**Staphylococcus aureus SAOUHSC_00658 Phosphoenolpyruvate--glycerone phosphotransferase**

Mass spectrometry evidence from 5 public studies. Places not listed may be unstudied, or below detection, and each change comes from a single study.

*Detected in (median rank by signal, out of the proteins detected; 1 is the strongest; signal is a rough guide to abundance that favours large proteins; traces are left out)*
- cultured cells | #580 of 1600 (4 studies, 390 to 600)

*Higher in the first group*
- monensin-resistant mutant 1 vs susceptible parent strain [Staphylococcus aureus USA300 JE2 strains grown in Mueller-Hinton broth]: 1.6x (n=2)
- monensin-resistant mutant 2 vs susceptible parent strain [Staphylococcus aureus USA300 JE2 strains grown in Mueller-Hinton broth]: 2.5x (n=2)
- monensin-resistant mutant 3 vs susceptible parent strain [Staphylococcus aureus USA300 JE2 strains grown in Mueller-Hinton broth]: 2.1x (n=2)
- monensin-resistant mutant 4 vs susceptible parent strain [Staphylococcus aureus USA300 JE2 strains grown in Mueller-Hinton broth]: 2.6x (n=2)
- 3.13 µM I16 vs DMSO, stationary phase [Staphylococcus aureus NCTC 8325 cultures in stationary growth phase]: 1.9x (n=3)